Plasma polar metabolites in former versus never smokers (Homo sapiens), COPD cohort

Fasting plasma from adults aged 40 to 80 in a US COPD cohort was compared between former smokers with at least 20 pack-years and people who never smoked. Many former smokers in this cohort have COPD. Samples were profiled by hydrophilic interaction chromatography with negative-mode mass spectrometry.

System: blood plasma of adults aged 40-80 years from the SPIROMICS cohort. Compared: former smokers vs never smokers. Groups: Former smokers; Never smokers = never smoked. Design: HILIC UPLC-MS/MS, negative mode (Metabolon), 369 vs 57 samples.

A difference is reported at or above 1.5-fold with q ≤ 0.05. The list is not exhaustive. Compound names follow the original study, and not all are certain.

Of 82 compounds tested, 2 were higher and none lower in “Former smokers” than in “Never smokers”.

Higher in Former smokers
Quinic acid [1.7x, 279/369 agree, q=0.02]
5-Acetylamino-6-amino-3-methyluracil [1.6x, 280/369 agree, q=0.01]

Quinic acid, which comes largely from coffee and plant foods, and the caffeine metabolite 5-acetylamino-6-amino-3-methyluracil are both higher. Together they most likely reflect more coffee drinking among former smokers, not a direct effect of past smoking. The comparison is observational, so diet, COPD status and other lifestyle differences between the groups are not controlled.